**Small ribosomal subunit protein uS4 (Rps9) in Mus musculus [Q6ZWN5] (entries 1 to 298 of 597)**

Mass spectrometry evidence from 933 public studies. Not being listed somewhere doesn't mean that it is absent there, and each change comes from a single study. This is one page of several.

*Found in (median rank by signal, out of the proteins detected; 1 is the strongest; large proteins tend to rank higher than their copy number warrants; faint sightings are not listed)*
- hematopoietic progenitor cells	#35 of 6600 (1 study)
- neuroblastoma tumor	#42 of 8200 (2 studies, 27 to 58)
- C2C12 cells	#42 of 6100 (2 studies, 34 to 50)
- BMA3.1A7 cells	#41 of 5500 (1 study)
- MEF cells	#41 of 5100 (1 study)
- small cell lung cancer cells	#45 of 5700 (1 study)
- Paneth cells	#41 of 4600 (1 study)
- Paneth cells (Mus musculus with Salmonella enterica)	#43 of 4600 (1 study)
- T-cell blasts	#47 of 4100 (1 study)
- bone marrow inflammatory monocytes	#60 of 6700 (1 study)
- IMG microglial cells	#70 of 7700 (2 studies, 63 to 76)
- anterior presomitic mesoderm	#71 of 7500 (1 study)
- pancreatic epithelial cells	#60 of 5400 (1 study)
- somites	#72 of 7500 (1 study)
- head	#64 of 5800 (1 study)
- BV-2 cells	#66 of 6000 (5 studies, 33 to 170)
- tenocytes	#69 of 6200 (1 study)
- posterior presomitic mesoderm	#77 of 7400 (1 study)
- immortalized bone marrow-derived macrophages	#60 of 4400 (5 studies, 48 to 350)
- cytotoxic T cells	#74 of 6600 (5 studies, 65 to 310)
- LM3 cells	#70 of 5800 (1 study)
- preosteoclasts	#71 of 5600 (1 study)
- intestinal organoids	#68 of 4600 (3 studies, 57 to 330)
- tail tendon	#49 of 2300 (1 study)
- CD8+ T cells	#85 of 6500 (15 studies, middle half 53 to 120)
- N9 microglia	#88 of 6300 (1 study)
- E0771 cells	#87 of 6000 (1 study)
- hippocampal neurons	#100 of 7300 (2 studies, 70 to 130)
- cardiac outflow tract	#93 of 6200 (1 study)
- thymus	#110 of 7800 (3 studies, 46 to 120)
- cortical projection neurons	#46 of 1400 (1 study)
- alveolar macrophages	#78 of 4000 (1 study)
- embryo	#92 of 5400 (2 studies, 33 to 150)
- leukemia stem cells	#98 of 6100 (2 studies, 41 to 160)
- kidney medullary cells	#83 of 4200 (1 study)
- paw skin	#110 of 6900 (2 studies, 87 to 130)
- CLU177 cells	#83 of 4100 (1 study)
- gastruloids	#92 of 5000 (1 study)
- muscle stem cells	#100 of 5900 (2 studies, 44 to 160)
- distal colon	#100 of 6000 (1 study)
- pluripotent stem cells	#110 of 7000 (1 study)
- embryonic stem cells	#92 of 4900 (26 studies, middle half 48 to 120)
- proximal colon	#100 of 5900 (1 study)
- primary myoblasts	#98 of 5000 (2 studies, 58 to 140)
- CGR8 cells	#110 of 6000 (1 study)
- lineage-negative bone marrow cells	#90 of 4000 (1 study)
- blastocyst	#95 of 4200 (5 studies, 29 to 1200)
- hepatoma cells	#140 of 8600 (1 study)
- spleen	#120 of 6100 (13 studies, middle half 80 to 290)
- small intestine	#110 of 5200 (3 studies, 85 to 220)
- stomach	#140 of 7700 (3 studies, 96 to 150)
- cancer-associated fibroblasts	#120 of 5500 (1 study)
- spinal cord macrophages	#150 of 8400 (1 study)
- blood progenitor cells	#150 of 8300 (1 study)
- NIH-3T3 cells	#100 of 4100 (10 studies, middle half 74 to 140)
- mammary tumor cells	#88 of 2800 (2 studies, 40 to 140)
- C2C12 myotubes	#100 of 3700 (4 studies, 53 to 320)
- induced regulatory T cells	#100 of 3800 (1 study)
- pancreatic cancer cells	#140 of 7100 (1 study)
- kidney glomerulus	#160 of 8800 (1 study)
- spermatocytes	#140 of 7000 (1 study)
- pancreatic islets	#130 of 5500 (7 studies, 72 to 240)
- Ba/F3 cells	#120 of 4900 (3 studies, 71 to 140)
- submandibular gland	#110 of 3900 (1 study)
- RAW264.7 cells	#110 of 3800 (6 studies, 95 to 170)
- Neuro-2a cells	#130 of 5200 (4 studies, 82 to 200)
- CT26 cells	#82 of 2100 (1 study)
- pancreas	#130 of 4800 (4 studies, 31 to 350)
- embryonic fibroblasts	#130 of 4800 (26 studies, middle half 66 to 210)
- dorsal root ganglion	#160 of 7900 (3 studies, 79 to 200)
- peritoneal macrophages	#150 of 6800 (1 study)
- EpH4 cells	#80 of 1800 (1 study)
- Hoxb8 progenitor cells	#130 of 4800 (1 study)
- inhibitory forebrain neurons	#120 of 3800 (1 study)
- γδT17 cells	#150 of 6100 (1 study)
- primary neurons	#140 of 5000 (2 studies, 93 to 190)
- bone marrow	#100 of 2600 (5 studies, 56 to 220)
- fibroblasts	#160 of 6400 (2 studies, 130 to 190)
- AML12 cells	#130 of 4100 (3 studies, 52 to 220)
- spinal cord neural stem cells	#150 of 5400 (1 study)
- Hepa 1-6 cells	#160 of 6100 (2 studies)
- MPC3 cells	#100 of 2500 (1 study)
- Y1 cells	#120 of 3400 (1 study)
- preCFU-E bone marrow progenitors	#140 of 4400 (1 study)
- KP-1 cells	#130 of 3600 (1 study)
- NSC-34 cells	#170 of 6300 (1 study)
- mIMCD-3 cells	#150 of 5100 (2 studies, 88 to 220)
- large intestine	#180 of 7300 (1 study)
- cultured microglia	#180 of 7000 (1 study)
- midbrain	#160 of 5100 (1 study)
- Pfa1 embryonic fibroblasts	#96 of 1900 (1 study)
- bEnd.3 cells	#160 of 5300 (2 studies, 120 to 200)
- forebrain excitatory neurons	#160 of 4700 (1 study)
- intestinal villus	#73 of 1000 (1 study)
- CD4+ T cells	#180 of 6100 (9 studies, middle half 130 to 320)
- calvaria	#150 of 4600 (1 study)
- prostate	#130 of 3100 (2 studies, 120 to 140)
- natural killer cells	#150 of 4600 (2 studies, 28 to 280)
- intestinal epithelial cells	#200 of 7300 (1 study)
- macrophages	#170 of 5500 (2 studies, 90 to 250)
- bone marrow monocytes	#150 of 4100 (1 study)
- Th2 cells	#200 of 7200 (2 studies, 76 to 320)
- splenic red pulp macrophages	#190 of 6400 (1 study)
- preMegE bone marrow progenitors	#150 of 4200 (1 study)
- fetal liver HSPCs	#150 of 3800 (1 study)
- ileum	#97 of 1600 (3 studies, 73 to 170)
- intestinal crypts	#150 of 3800 (2 studies, 54 to 250)
- lung tumor-derived cells	#100 of 1800 (1 study)
- bone marrow pro/pre-B cells	#160 of 4200 (1 study)
- cortical thymic epithelial cells	#140 of 2900 (1 study)
- retinal progenitor cells	#170 of 4700 (1 study)
- peritoneal exudate cells	#180 of 4700 (1 study)
- GT1-7 cells	#160 of 3700 (1 study)
- neural progenitor cells	#120 of 2400 (3 studies, 14 to 220)
- T cells	#190 of 5100 (4 studies, 67 to 240)
- AML cells	#200 of 5600 (1 study)
- activated B cells	#230 of 7800 (2 studies, 46 to 420)
- J774A.1 cells	#150 of 3200 (2 studies, 61 to 240)
- spermatogonia	#210 of 5900 (2 studies)
- spleen B cells	#210 of 5900 (2 studies, 200 to 210)
- forepaw	#160 of 3500 (1 study)
- MH22a cells	#220 of 6300 (1 study)
- reticulocytes	#120 of 2000 (1 study)
- intestinal crypt (Paneth cell-enriched)	#88 of 1000 (1 study)
- Pfa1 cells	#180 of 4100 (1 study)
- ileum (Mus musculus with Schistosoma mansoni)	#92 of 1100 (1 study)
- tendon	#140 of 2300 (3 studies, 73 to 370)
- colon (Mus musculus with Citrobacter rodentium)	#200 of 4700 (1 study)
- calvarial osteoblasts	#200 of 4800 (1 study)
- neocortex	#210 of 5100 (1 study)
- intestinal juice	#55 of 360 (1 study)
- pancreatic cancer organoids	#210 of 5100 (1 study)
- forebrain	#250 of 7600 (1 study)
- lung adenocarcinoma cells	#220 of 5500 (1 study)
- morula	#170 of 3300 (3 studies, 110 to 1100)
- osteoclasts	#180 of 3400 (1 study)
- peritoneal mast cells	#210 of 4700 (1 study)
- MutuDC cells	#250 of 6400 (1 study)
- cardiac endothelial cells	#140 of 2100 (1 study)
- jejunum	#210 of 4500 (4 studies, 43 to 330)
- kidney tubules	#240 of 6100 (2 studies, 240 to 250)
- back skin	#190 of 3600 (1 study)
- small intestine epithelium	#200 of 4200 (2 studies, 190 to 220)
- MIN6 cells	#240 of 5600 (2 studies, 68 to 400)
- marginal zone B cells	#230 of 4900 (1 study)
- splenic marginal zone B cells	#230 of 4900 (1 study)
- thoracic aorta	#290 of 7900 (1 study)
- reprogrammed hepatocytes	#210 of 3800 (1 study)
- adipose tissue	#280 of 6500 (1 study)
- cortical neurons	#240 of 4900 (9 studies, middle half 210 to 280)
- spinal cord stem cell cultures	#250 of 4900 (1 study)
- colon	#200 of 3300 (12 studies, middle half 150 to 290)
- naive CD4+ T cells	#210 of 3500 (4 studies, 140 to 290)
- lung tumor	#250 of 5000 (2 studies, 150 to 360)
- Hoxb8-derived macrophages	#260 of 5100 (2 studies, 91 to 430)
- skin fibroblasts	#260 of 5400 (1 study)
- lens	#200 of 3100 (2 studies, 160 to 240)
- right atrium	#270 of 5500 (2 studies, 260 to 290)
- Hoxb8-FL cells	#190 of 2600 (1 study)
- left atrium	#270 of 5300 (2 studies)
- embryonic cerebral cortex	#300 of 6200 (2 studies, 230 to 360)
- glomerular endothelial cells	#240 of 4000 (1 study)
- glomerulus	#250 of 4200 (5 studies, 180 to 960)
- intestinal smooth muscle	#120 of 960 (1 study)
- mesangial cells	#220 of 3500 (1 study)
- B cells	#300 of 6000 (3 studies, 240 to 820)
- liver-recruited macrophages	#260 of 4600 (1 study)
- late 1-cell embryo	#280 of 5200 (2 studies, 270 to 290)
- iKras PDAC cells	#280 of 5100 (1 study)
- bone marrow neutrophils	#240 of 3700 (4 studies, 72 to 300)
- hippocampal CA pyramidal cell layer	#240 of 3800 (1 study)
- gonadal white adipocytes	#340 of 7600 (1 study)
- LLC cells	#290 of 5500 (1 study)
- 3T3-L1 adipocytes	#220 of 3000 (1 study)
- bone marrow-derived dendritic cells	#220 of 2900 (2 studies, 200 to 240)
- blood basophils	#250 of 3700 (1 study)
- lymph node fibroblastic reticular cells	#220 of 2800 (1 study)
- embryo head	#350 of 7400 (1 study)
- mast cells	#340 of 6600 (1 study)
- hippocampal slice culture	#180 of 1800 (1 study)
- bone marrow-derived dendritic cells (Mus musculus with Murine coronavirus)	#210 of 2600 (1 study)
- B16 cells	#320 of 5600 (1 study)
- ovary	#350 of 6900 (2 studies, 290 to 420)
- gonadal adipose tissue	#340 of 6400 (1 study)
- skin	#220 of 2600 (4 studies, 57 to 510)
- pericytes	#310 of 5000 (1 study)
- back skin dermis	#190 of 1900 (1 study)
- B16-F10 cells	#380 of 7400 (1 study)
- alveolar type 2 cells	#270 of 3700 (1 study)
- gastric epithelial cells	#290 of 4400 (1 study)
- granulosa cells	#250 of 3200 (1 study)
- neural retina	#350 of 6200 (2 studies, 250 to 450)
- microglia	#340 of 5600 (10 studies, middle half 140 to 560)
- bone marrow-derived macrophages	#270 of 3600 (13 studies, middle half 140 to 500)
- hepatocytes	#280 of 3900 (5 studies, 69 to 1200)
- C2C12 myoblasts	#190 of 1700 (1 study)
- sublingual gland	#280 of 3900 (1 study)
- lymph node T cells	#390 of 7000 (1 study)
- periodontal ligament	#100 of 500 (1 study)
- pelvis	#370 of 6100 (1 study)
- activated CD4+ T cells	#320 of 4600 (2 studies, 290 to 360)
- subcutaneous white adipose tissue	#370 of 6100 (3 studies, 200 to 450)
- ear dermis	#210 of 2000 (1 study)
- tibialis anterior muscle	#220 of 2000 (3 studies, 180 to 450)
- KPK cells	#290 of 3700 (1 study)
- cortical cultures	#320 of 4200 (1 study)
- oocytes	#220 of 2000 (9 studies, middle half 160 to 430)
- naive CD8+ T cells	#340 of 4700 (2 studies, 320 to 360)
- hematopoietic stem cells	#200 of 1500 (3 studies, 32 to 420)
- colon epithelium (Mus musculus with Citrobacter rodentium)	#410 of 6300 (1 study)
- lung	#360 of 5000 (21 studies, middle half 200 to 520)
- liver	#340 of 4500 (97 studies, middle half 220 to 530)
- RAW264.7 cells (Mus musculus with Streptococcus suis)	#280 of 2800 (1 study)
- intestine	#410 of 6000 (4 studies, 160 to 540)
- skeletal muscle fibers	#200 of 1500 (3 studies, 110 to 1000)
- forearm bone	#420 of 6400 (1 study)
- colon absorptive progenitor cells	#210 of 1600 (1 study)
- cecal submucosal edema	#240 of 2100 (1 study)
- dentate gyrus granule cell layer	#330 of 3700 (1 study)
- immortalized macrophages	#320 of 3400 (2 studies, 38 to 600)
- circle of Willis	#340 of 4000 (1 study)
- colon crypt stem cells	#220 of 1600 (1 study)
- right ventricle	#380 of 4800 (4 studies, 340 to 1200)
- primary hepatocytes	#390 of 4900 (2 studies, 140 to 640)
- late 2-cell embryo	#400 of 5200 (2 studies, 380 to 430)
- gastrocnemius muscle	#310 of 3100 (6 studies, 180 to 670)
- cultured hippocampal neurons	#380 of 4400 (1 study)
- NCU10K cells	#340 of 3600 (1 study)
- RIL-175 cells	#250 of 1900 (1 study)
- cortical cultures (Mus musculus with Human alphaherpesvirus 1)	#370 of 4100 (1 study)
- Hoxb8-derived neutrophils	#360 of 3900 (1 study)
- hippocampal graft (Homo sapiens with Mus musculus)	#500 of 7600 (1 study)
- cerebral microvessels	#280 of 2300 (1 study)
- bone marrow-derived macrophages (Mus musculus with Mycobacterium avium)	#270 of 2100 (1 study)
- cerebellum	#400 of 4500 (10 studies, middle half 250 to 470)
- cecum	#390 of 4200 (1 study)
- neural stem cells	#370 of 3600 (4 studies, 83 to 940)
- splenic CD4+ T cells	#250 of 1700 (1 study)
- MII oocytes	#380 of 3800 (4 studies, 220 to 870)
- cortical astrocytes	#390 of 3900 (2 studies, 280 to 500)
- podocytes	#470 of 5500 (2 studies, 210 to 730)
- saliva	#330 of 2700 (1 study)
- cornea	#200 of 1000 (2 studies, 190 to 210)
- glomeruli	#650 of 9700 (1 study)
- cornea (Mus musculus with Homo sapiens)	#190 of 830 (1 study)
- colonic mucus	#260 of 1500 (1 study)
- kidney	#480 of 5100 (27 studies, middle half 380 to 760)
- cardiomyocytes	#290 of 1800 (3 studies, 230 to 510)
- testis	#490 of 5200 (9 studies, middle half 230 to 660)
- left ventricle	#470 of 4700 (6 studies, 370 to 1200)
- colon enterocytes	#260 of 1500 (1 study)
- epididymal white adipose tissue	#480 of 4800 (5 studies, 210 to 950)
- colon secretory progenitor cells	#230 of 1100 (1 study)
- heart endothelial cells	#200 of 820 (1 study)
- Th17 cells	#470 of 4600 (2 studies, 77 to 870)
- brown adipose tissue	#430 of 3800 (12 studies, middle half 320 to 560)
- lung endothelial cells	#210 of 900 (1 study)
- activated splenocytes	#510 of 5000 (1 study)
- extensor digitorum longus muscle	#420 of 3400 (2 studies, 400 to 430)
- muscle satellite cells	#370 of 2700 (1 study)
- bone marrow myeloid cells	#120 of 300 (1 study)
- muscle	#430 of 3500 (2 studies, 370 to 490)
- round spermatids	#580 of 6100 (2 studies, 360 to 790)
- skeletal muscle endothelial cells	#210 of 810 (1 study)
- soleus muscle	#440 of 3500 (8 studies, middle half 400 to 690)
- blood myeloid cells	#600 of 6000 (1 study)
- pulmonary artery smooth muscle cells	#360 of 2200 (1 study)
- skeletal muscle	#440 of 3200 (17 studies, middle half 380 to 500)
- lens fiber cells	#380 of 2300 (1 study)
- Purkinje cells	#400 of 2600 (1 study)
- LSK hematopoietic stem and progenitor cells	#310 of 1500 (1 study)
- germinal vesicle oocytes	#490 of 3800 (2 studies, 340 to 640)
- triceps brachii muscle	#360 of 2000 (1 study)
- aorta	#490 of 3600 (5 studies, 340 to 670)
- activated T cells	#400 of 2300 (1 study)
- 8-cell embryo	#410 of 2400 (3 studies, 160 to 840)
- hepatocellular carcinoma tumor	#280 of 1100 (1 study)
- sciatic nerve	#620 of 5500 (6 studies, 260 to 2200)
- trachea	#300 of 1300 (1 study)
- femur	#670 of 6200 (1 study)
- kidney abscess (Mus musculus with Staphylococcus aureus)	#390 of 2100 (1 study)
- heart	#520 of 3600 (35 studies, middle half 410 to 760)
- retina	#530 of 3800 (14 studies, middle half 370 to 680)
- kidney (Mus musculus with Mouse kidney parvovirus)	#400 of 2100 (1 study)
- spinal cord	#500 of 3300 (5 studies, 300 to 1300)
- lacrimal gland	#340 of 1500 (1 study)
- J774A.1 cells (Mus musculus with Mycobacterium smegmatis)	#190 of 430 (1 study)
- astrocytes	#760 of 6800 (2 studies, 380 to 1200)
- colon epithelial cells	#660 of 4700 (5 studies, 120 to 1000)
- bone marrow stromal cells	#270 of 800 (1 study)
- colon tuft cells	#280 of 830 (1 study)
- brain	#640 of 4400 (45 studies, middle half 440 to 970)
- suprachiasmatic nucleus	#380 of 1500 (1 study)
- brainstem	#700 of 5000 (2 studies, 260 to 1100)
- synovial fluid	#440 of 2000 (1 study)
- brain endothelial cells	#600 of 3700 (6 studies, 170 to 920)
- mini-oocytes	#780 of 6000 (1 study)
- liver sinusoidal endothelial cells	#810 of 6500 (1 study)